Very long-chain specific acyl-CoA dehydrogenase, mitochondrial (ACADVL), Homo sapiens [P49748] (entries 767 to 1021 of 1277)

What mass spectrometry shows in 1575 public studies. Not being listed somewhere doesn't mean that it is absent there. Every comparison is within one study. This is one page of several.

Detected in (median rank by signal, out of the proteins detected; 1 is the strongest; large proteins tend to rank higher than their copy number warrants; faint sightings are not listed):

femoral artery  rank 1100 of 3600 (1 study)
OMM2.5 cells  rank 1100 of 3400 (1 study)
iPSC-derived endothelial cells  rank 1500 of 6700 (1 study)
OCI cells  rank 1000 of 2900 (1 study)
umbilical cord blood  rank 880 of 2200 (1 study)
temporal lobe  rank 1200 of 3800 (1 study)
perirhinal cortex  rank 1300 of 4900 (1 study)
teratoma  rank 1100 of 3400 (1 study)
outer annulus fibrosus  rank 730 of 1500 (1 study)
breast cell lines  rank 920 of 2300 (1 study)
HMy2.C1R cells  rank 1700 of 7700 (1 study)
AMO-1 cells  rank 1200 of 3900 (2 studies, 1100 to 1300)
embryoid bodies  rank 1600 of 7200 (1 study)
sensorimotor cortex  rank 1100 of 3200 (1 study)
MRC-5 cells  rank 1300 of 4700 (2 studies, 430 to 2200)
intracellular in epithelial cells (Pseudomonas aeruginosa with Homo sapiens)  rank 1200 of 4200 (1 study)
T-REx-293 cells  rank 1600 of 7100 (2 studies, 1500 to 1800)
P12-ICHIKAWA cells  rank 1100 of 3300 (1 study)
occipital cortex  rank 1200 of 3800 (1 study)
MelJuSo cells  rank 1400 of 5000 (2 studies, 220 to 2500)
kidney organoids  rank 1200 of 3800 (2 studies, 380 to 2000)
induced pluripotent stem cells  rank 1700 of 7200 (19 studies, middle half 1400 to 2100)
HCC38 cells  rank 610 of 960 (1 study)
telencephalic organoids  rank 1500 of 5900 (1 study)
CCRF-CEM cells  rank 1200 of 3600 (1 study)
NT2 cells  rank 1500 of 6100 (2 studies, 1100 to 2000)
A2780 cells  rank 1700 of 7300 (3 studies, 1600 to 2000)
HAP1 cells  rank 1700 of 7100 (10 studies, middle half 1500 to 2300)
iPSC-derived neurons  rank 1600 of 6800 (6 studies, 580 to 2300)
T2 cells  rank 1400 of 4700 (1 study)
CFPAC-1 cells  rank 940 of 2200 (2 studies, 740 to 1100)
HEK293A cells  rank 1300 of 4400 (1 study)
KG-1 cells  rank 1600 of 6000 (1 study)
saliva (microbial community with Homo sapiens)  rank 680 of 1100 (1 study)
brain organoids (Homo sapiens with Oropouche virus)  rank 1500 of 5200 (1 study)
patient-derived glioblastoma cells  rank 1300 of 4100 (1 study)
saliva  rank 710 of 1200 (1 study)
lymphoma cell lines  rank 2000 of 9100 (1 study)
HEK293 cells  rank 1600 of 6200 (42 studies, middle half 970 to 2300)
neural progenitor cells  rank 1300 of 4000 (6 studies, 470 to 2000)
neural stem cells  rank 1900 of 8400 (2 studies, 1800 to 2100)
lung airway cells  rank 810 of 1500 (1 study)
middle temporal gyrus  rank 1200 of 3200 (1 study)
SUP-T1 cells  rank 1100 of 2700 (2 studies)
bone marrow mesenchymal progenitor cells  rank 1300 of 3500 (1 study)
Panc-1 cells  rank 1300 of 3800 (8 studies, middle half 960 to 1400)
ventricular zone  rank 1100 of 2600 (1 study)
NCI-H1650 cells  rank 1300 of 3300 (1 study)
HGEK-16 gingival keratinocytes (Homo sapiens with Aggregatibacter actinomycetemcomitans)  rank 1300 of 3300 (1 study)
stem cell-derived islets  rank 1500 of 4700 (1 study)
Patu-T cells  rank 1200 of 2800 (1 study)
ocular surface  rank 890 of 1600 (1 study)
tear fluid  rank 1300 of 3200 (2 studies, 930 to 1600)
HD-MB03 cells  rank 1500 of 4300 (2 studies, 1400 to 1500)
NBL-S cells  rank 1400 of 3900 (1 study)
HEL cells  rank 1700 of 5500 (1 study)
SK-N-BE(2) cells  rank 1800 of 6600 (2 studies, 1600 to 2000)
epiretinal membrane  rank 770 of 1200 (1 study)
LOUCY cells  rank 1400 of 3600 (1 study)
IGROV1 cells  rank 1700 of 5200 (1 study)
LP-1 cells  rank 2100 of 8100 (1 study)
SCC-25 cells  rank 1300 of 3300 (1 study)
ES-2 cells  rank 1600 of 4800 (1 study)
H9 embryonic stem cells  rank 1600 of 4600 (1 study)
SK-MEL-239 cells  rank 1600 of 4700 (1 study)
BeWo b30 cells  rank 1600 of 4000 (1 study)
Merkel cell carcinoma xenograft tumor (Homo sapiens with Mus musculus)  rank 2600 of 11000 (1 study)
HGEK-16 gingival keratinocytes  rank 1400 of 3100 (1 study)
hESC-derived organoids  rank 2100 of 7200 (1 study)
OPM-2 cells  rank 2300 of 8100 (1 study)
lymph node perfusate  rank 970 of 1500 (1 study)
HGEK-16 gingival keratinocytes (Homo sapiens with Aggregatibacter aphrophilus)  rank 1500 of 3300 (1 study)
HPDE cells  rank 1300 of 2500 (1 study)
HGEK-16 gingival keratinocytes (Homo sapiens with Aggregatibacter aphrophilus with Aggregatibacter actinomycetemcomitans)  rank 1500 of 3300 (1 study)
neural stem cell spheroids  rank 1300 of 2600 (1 study)
feces (microbial community with Homo sapiens)  rank 1500 of 3000 (1 study)
medulla oblongata  rank 1400 of 2900 (1 study)
amygdala  rank 1100 of 1700 (1 study)
WaGa cells (Homo sapiens with Merkel cell polyomavirus)  rank 1700 of 4200 (1 study)
HEK293 Flp-In cells  rank 2500 of 8400 (1 study)
H1688 cells  rank 1300 of 2200 (1 study)
PANC-1 and stellate cell co-culture  rank 1300 of 2200 (1 study)
HSB-2 cells  rank 1600 of 3300 (1 study)
HCT-15 cells  rank 2200 of 5900 (2 studies, 710 to 3700)
bile  rank 1300 of 2000 (2 studies, 1200 to 1500)
pluripotent stem cells  rank 2200 of 5600 (1 study)
HEK293T cells  rank 2300 of 5700 (34 studies, middle half 1600 to 2900)
iPSC-derived cardiomyocyte differentiation culture  rank 2000 of 4400 (1 study)
QBI-293 cells  rank 2500 of 7000 (1 study)
LN-18 cells  rank 1500 of 2300 (1 study)
naive pluripotent stem cells  rank 2000 of 4300 (1 study)
SK-N-BE(2) cells (Homo sapiens with Human alphaherpesvirus 3)  rank 2300 of 5600 (1 study)
frontal lobe  rank 1700 of 3000 (1 study)
blood  rank 1500 of 2200 (2 studies, 640 to 2300)
dental plaque (microbial community with Homo sapiens)  rank 1600 of 2500 (1 study)
double-positive cells  rank 2500 of 5800 (1 study)
neuroblastoma cells  rank 2000 of 3800 (1 study)
Huh7 xenograft tumor (Homo sapiens with Mus musculus)  rank 2200 of 4400 (1 study)
trophectoderm-like cells  rank 3100 of 8600 (1 study)
melanoma tumor  rank 1800 of 2700 (1 study)
IMR-32 cells  rank 1900 of 3200 (1 study)
SK-N-BE(2)-C cells  rank 2400 of 4700 (1 study)
MOLT-4 cells  rank 2600 of 5600 (2 studies, 2200 to 3000)
KG-1a cells  rank 2700 of 6000 (1 study)
neurons  rank 2800 of 5800 (1 study)
Flp-In 293 cells  rank 3300 of 7700 (1 study)
HEK293T cells (Homo sapiens with Severe acute respiratory syndrome coronavirus 2)  rank 2800 of 5200 (1 study)
LUHMES cells  rank 2700 of 4700 (2 studies, 2200 to 3200)
MKL-1 cells (Homo sapiens with Merkel cell polyomavirus)  rank 2400 of 3900 (1 study)
NLF cells  rank 2400 of 3600 (1 study)

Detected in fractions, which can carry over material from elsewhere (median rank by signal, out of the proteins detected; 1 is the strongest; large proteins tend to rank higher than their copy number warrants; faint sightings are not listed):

retinal pigment epithelium, mitochondria-enriched fraction  rank 42 of 4100 (1 study)
adipocytes, mitochondria  rank 31 of 2000 (1 study)
liver, low-speed pellet  rank 61 of 3600 (1 study)
SH-SY5Y cells, mitochondria  rank 61 of 3000 (1 study)
skeletal muscle, mitochondria-enriched fraction  rank 46 of 1100 (1 study)
U2OS cells, mitochondrial membranes  rank 95 of 3600 (1 study)
glioblastoma cells, mitochondria-associated membranes  rank 140 of 7500 (1 study)
kidney tubulointerstitium, cellular fraction  rank 71 of 2000 (1 study)
liver, microsomes  rank 100 of 3800 (1 study)
glomerulus, cellular fraction  rank 82 of 2300 (1 study)
HCT116 cells, nucleus  rank 100 of 3500 (3 studies, 63 to 580)
fibroblasts, mitochondria  rank 96 of 2300 (1 study)
gastric mucus, mucus  rank 65 of 970 (1 study)
MCF7 cells, membrane and organelle fraction  rank 94 of 1800 (1 study)
MOLM-13 cells, mitochondria  rank 120 of 2100 (1 study)
HepG2 cells, mitochondria  rank 110 of 1700 (1 study)
spinal cord, synaptoneurosomes  rank 220 of 5500 (1 study)
angular gyrus, sarkosyl-insoluble fraction  rank 280 of 7500 (1 study)
HCT116 cells, mitochondria  rank 140 of 1900 (2 studies, 93 to 190)
pancreatic cancer cell lines, cell surface  rank 190 of 3600 (1 study)
CD138+ myeloma plasma cells, cell surface  rank 75 of 510 (1 study)
U2OS cells, mitochondria-enriched membranes  rank 210 of 3900 (1 study)
fibroblasts, mitochondria-enriched membranes  rank 190 of 3100 (1 study)
pancreatic cancer cell lines, nucleus  rank 190 of 2800 (1 study)
K562 cells, lysosomes  rank 220 of 3700 (1 study)
fibroblasts, organelles  rank 300 of 6700 (1 study)
PC-3 cells, membranes  rank 250 of 4600 (1 study)
SHEP21N cells, membranes  rank 210 of 3200 (1 study)
skin, amyloid fibril extract  rank 160 of 1900 (1 study)
omentum, extracellular matrix  rank 100 of 730 (1 study)
left ventricle, extracellular matrix  rank 54 of 190 (1 study)
MCF7 cells, nucleus  rank 130 of 980 (1 study)
K562 cells, lysosomal insoluble fraction  rank 250 of 3600 (1 study)
fibroblasts, organelles (Homo sapiens with Murine respirovirus)  rank 360 of 6700 (1 study)
metastatic melanoma tissue, extracellular vesicles  rank 350 of 6000 (1 study)
fibroblasts, nucleus  rank 380 of 6600 (1 study)
substantia nigra, synaptosomes  rank 160 of 1100 (1 study)
trophectoderm stem cells, nanovesicles  rank 230 of 2100 (1 study)
fibroblasts, nucleus (Homo sapiens with Murine respirovirus)  rank 420 of 6600 (1 study)
HEK293T cells, mitoribosomes  rank 130 of 580 (1 study)
PC-3 cells, extracellular vesicles  rank 310 of 3600 (1 study)
SiHa cells, cytoplasm  rank 250 of 2200 (1 study)
MIA PaCa-2 cells, membranes  rank 260 of 2300 (1 study)
hippocampus, RIPA buffer extract  rank 360 of 4200 (1 study)
T47D cells, mitochondria  rank 260 of 2100 (1 study)
iPSC-derived cortical neurons, insoluble fraction  rank 320 of 3200 (1 study)
skin, cellular extract  rank 220 of 1500 (1 study)
stomach, ultrafiltrate below 10 kDa  rank 240 of 1700 (1 study)
P493-6 cells, membranes  rank 300 of 2700 (1 study)
myeloma plasma cells, cell surface  rank 260 of 2000 (1 study)
K562 cells, mitochondria soluble fraction  rank 280 of 2200 (1 study)
IMR-90 cells, soluble fraction  rank 500 of 7100 (1 study)
HCT116 cells, membranes  rank 340 of 3100 (2 studies, 200 to 480)
16HBE14o- cells, microvesicles  rank 380 of 3800 (1 study)
angular gyrus, Sarkosyl-soluble fraction  rank 390 of 4000 (1 study)
K562 cells, mitochondria  rank 350 of 3100 (1 study)
breast adipose tissue, extracellular vesicles  rank 300 of 2300 (1 study)
engineered vascular tissue, soluble extract  rank 580 of 8100 (1 study)
BJ fibroblasts, protein aggregates  rank 250 of 1500 (1 study)
U2OS cells, SDS-insoluble fraction  rank 210 of 1000 (1 study)
MCF-12F cells, mitochondria  rank 300 of 2100 (1 study)
substantia nigra pars compacta, neuromelanin granules  rank 230 of 1200 (1 study)
retina, RIPA buffer extract  rank 450 of 4600 (1 study)
cerebral cortex, synaptoneurosomes  rank 500 of 5400 (1 study)
trophectoderm stem cells, cell surface  rank 220 of 1000 (1 study)
LNCaP cells, extracellular vesicles  rank 420 of 3800 (1 study)
MDA-MB-231 cells, mitochondria  rank 320 of 2100 (1 study)
DOK cells, migrasomes  rank 340 of 2300 (1 study)
HCT116 cells, cytoplasm  rank 400 of 3000 (2 studies, 380 to 410)
umbilical vein endothelial cells, mitochondria (Homo sapiens with Acinetobacter baumannii)  rank 370 of 2600 (1 study)
plasma cells, cell surface  rank 440 of 3500 (1 study)
BEAS-2B cells, nucleus  rank 450 of 3600 (1 study)
MRC-5 cells, membranes  rank 220 of 870 (1 study)
SK-BR-3 cells, membranes  rank 380 of 2500 (1 study)
BEAS-2B cells, cytoplasm  rank 470 of 3800 (1 study)
liver, RIPA-soluble fraction  rank 360 of 2200 (1 study)
HUVEC, extracellular matrix deposit  rank 320 of 1700 (1 study)
K562 cells, NP-40-soluble fraction  rank 600 of 5400 (1 study)
MDA-MB-231 cells, nucleus  rank 590 of 4600 (1 study)
HEK293 cells, mitochondria  rank 500 of 3100 (6 studies, 180 to 900)
NCCIT cells, membranes  rank 530 of 3400 (1 study)
retina, lysis buffer extract  rank 630 of 4400 (1 study)
iPSC-derived cardiac fibroblast matrix, decellularized extracellular matrix  rank 720 of 5700 (1 study)
IMR-90 cells, lysosomes  rank 350 of 1300 (1 study)
HEK293 cells, exported nanoparticle-condensate complexes  rank 480 of 2500 (1 study)
pancreatic cancer cell lines, culture medium  rank 400 of 1800 (1 study)
appendix, lysosome-enriched fraction  rank 450 of 2100 (1 study)
brain white matter, myelin  rank 660 of 4600 (1 study)
vascular smooth muscle cells, extracellular vesicles  rank 620 of 3900 (1 study)
umbilical vein endothelial cells, mitochondria  rank 540 of 2900 (1 study)
lung, soluble fraction  rank 480 of 2300 (1 study)
white matter, extracellular vesicles  rank 610 of 3500 (1 study)
HT-1197 cells, amyloid fraction  rank 400 of 1500 (1 study)
brain microvessels, microvessels  rank 420 of 1600 (1 study)
Huh7 cells, cytoplasm  rank 790 of 5700 (1 study)
C-33 A cells, cytoplasm  rank 510 of 2300 (1 study)
BLaER1 cells, chromatin  rank 730 of 4800 (1 study)
HEK293T cells, mitochondria  rank 560 of 2800 (3 studies, 540 to 800)
KE-37 cells, centrosomes  rank 590 of 3000 (1 study)
bronchial epithelial cells, mucus  rank 680 of 4000 (1 study)
engineered vascular tissue, ECM-enriched extract (guanidine)  rank 970 of 7800 (1 study)
foreskin fibroblasts, cytoplasm  rank 850 of 5900 (1 study)
substantia nigra, neuromelanin granules  rank 470 of 1800 (1 study)
HD-MB03 cells, nucleus  rank 530 of 2200 (1 study)
hippocampus, lysis buffer extract  rank 790 of 4300 (1 study)
NCI-H358 cells in decellularized lung scaffold, extracellular matrix extract (Homo sapiens with Rattus norvegicus)  rank 650 of 3000 (1 study)
induced pluripotent stem cells, mitochondria-enriched membranes  rank 720 of 3300 (1 study)
brain microvascular endothelial cells, extracellular vesicles  rank 720 of 2900 (1 study)
HAP1 cells, mitochondria  rank 700 of 2700 (1 study)
virions (Human betaherpesvirus 5 with Homo sapiens)  rank 700 of 2800 (1 study)
RPMI 8226 cells, cell surface  rank 790 of 3400 (1 study)
K562 cells, mitochondria insoluble fraction  rank 710 of 2700 (1 study)
RS4;11 cells, cell surface  rank 710 of 2600 (1 study)
HEK293T cells, REEP5-positive ER membrane vesicles  rank 860 of 3700 (1 study)
nasal epithelial cells, mucus  rank 920 of 4000 (1 study)
cerebral cortex, microvessels  rank 1200 of 6100 (1 study)
16HBE14o- cells, microvesicles (Homo sapiens with Mycobacteroides abscessus)  rank 1000 of 4500 (1 study)
H1299 cells, nuclear inclusions  rank 920 of 3300 (1 study)
HEK293F cells, microsomes  rank 990 of 3500 (1 study)
MDA-MB-231 cells, membranes  rank 1200 of 4300 (1 study)
RPE1 cells, chromatin  rank 1300 of 4600 (1 study)
HEK293 cells, soluble fraction  rank 1300 of 4300 (1 study)
HBEC34-KT cells, culture medium  rank 1400 of 5000 (1 study)
IMR-90 cells, insoluble fraction  rank 1800 of 7300 (1 study)
LAPC-4 cells, extracellular vesicles  rank 1600 of 5600 (1 study)
A549 cells, late endosomes (Homo sapiens with Influenza A virus)  rank 2000 of 7200 (1 study)

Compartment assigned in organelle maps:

mitochondrion  U2OS cells, NCI-H1975 cells, NCI-H2009 cells, Flp-In 293 cells, MRC-5 cells, fibroblasts, HFFF2 cells, liver, HEK293 cells, SGBS adipocytes, THP-1 cells, iPSC-CMs, CFBE41o- cells, A549 cells

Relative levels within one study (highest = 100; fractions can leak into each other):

biliary tract cancer cell lines 100, stomach cancer cell lines 47, prostate cancer cell lines 44, central nervous system cancer cell lines 43, down to haematopoietic and lymphoid cancer cell lines 16
HBMEC/ciB cells plasma membrane 100, HBMEC/ciB cells crude membranes 93, hCMEC/D3 cells plasma membrane 34, hCMEC/D3 cells crude membranes 32
SK-BR-3 cells 100, HCC1937 cells 76, MCF7 cells 65, BT-549 cells 62, down to HCC1187 cells 39
HCC1419 cells 100, MDA-MB-157 cells 84, HCC38 cells 83, BT-20 cells 81, down to CAL-51 cells 43
neural progenitor cells 100, induced pluripotent stem cells 64, cortical neurons 46
hepatocytes 100, Kupffer cells 31, hepatic stellate cells 14, liver sinusoidal endothelial cells 4
foreskin fibroblasts 100, embryoid bodies 40, induced pluripotent stem cells 29
HT-29 cells 100, RKO cells 89, induced pluripotent stem cells 34
foreskin fibroblasts 100, embryoid bodies 48, embryonic stem cells 38
foreskin fibroblasts 100, embryoid bodies 58, embryonic stem cells 39
A-498 cells 100, ACHN cells 62, Caki-2 cells 49, ECRF24 cells 42, down to Caki-1 cells 29
MV4-11 cells 100, OCI-AML3 cells 98, ML-2 cells 91, MM1 cells 86, down to KG-1a cells 6
A375 cells 100, SK-MEL-3 cells 63, RPMI-7951 cells 56, SK-MEL-1 cells 29, down to G-361 cells 21
TALL-104 cells 100, Kasumi-10 cells 76, COG-LL-394h cells 70, COG-LL-402h cells 58, down to MOLT-4 cells 15
SU.86.86 cells 100, TT cells 99, KYSE-270 cells 80, COR-L24 cells 24
AsPC-1 cells 100, MIA PaCa-2 cells 60, Hs 766T cells 60, PL45 cells 25
foreskin fibroblasts 100, 2102Ep cells 30, embryonic stem cells 3
SK-BR-3 cells membranes 100, Caco-2 cells membranes 35, PNT2 cells membranes 16